== Ixodes ricinus Putative cuticular protein analogous to peritrophins 3-e (A0A147BVC4) ==

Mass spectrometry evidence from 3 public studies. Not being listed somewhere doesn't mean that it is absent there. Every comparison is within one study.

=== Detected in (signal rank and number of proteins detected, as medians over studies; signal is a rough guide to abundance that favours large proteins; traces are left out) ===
  midgut — #170 of 740 (2 studies, 110 to 220)
  eggs — #140 of 210 (1 study)

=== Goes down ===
  3 days of feeding vs unfed [midgut of adult female Ixodes ricinus ticks]: quantified only in Unfed (n=3)
  5 days of feeding vs unfed [midgut of adult female Ixodes ricinus ticks]: quantified only in Unfed (n=3)
  11 days after detachment vs unfed [midgut of adult female Ixodes ricinus ticks]: quantified only in Unfed (n=3)